# Caenorhabditis elegans gst-39, Glutathione S-Transferase [Q9NAB0]

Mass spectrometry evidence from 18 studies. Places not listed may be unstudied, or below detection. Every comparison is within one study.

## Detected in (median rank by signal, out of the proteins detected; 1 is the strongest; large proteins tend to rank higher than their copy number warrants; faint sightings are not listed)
  dauer larva [#640 of 3100 (1 study)]
  adult worm [#760 of 2100 (1 study)]
  young adult [#1200 of 5200 (2 studies, 950 to 1500)]
  larva [#1000 of 3300 (1 study)]
  whole body [#1400 of 5100 (5 studies, 1200 to 3200)]
  whole organism [#1300 of 3800 (5 studies, 830 to 1400)]
  whole animal [#1500 of 4300 (3 studies, 1400 to 2000)]
  gonad [#1400 of 2500 (1 study)]

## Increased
  single whole adult Caenorhabditis elegans worms; adult day 10 vs adult day 1: 1.5x (n=10)
  single whole adult Caenorhabditis elegans worms; adult day 5 vs adult day 1: 2.4x (n=11)
  whole adult C. elegans worms; daf-2(e1370) vs wild type, both at day 15 of adulthood: 2.4x (n=4)

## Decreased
  whole daf-2(e1370) mutant Caenorhabditis elegans larvae; L3 larvae (exiting dauer) vs dauer larvae: 2.7x (n=3)
  whole adult C. elegans worms; day 15 vs day 1 of adulthood, wild type: 2.1x (n=4)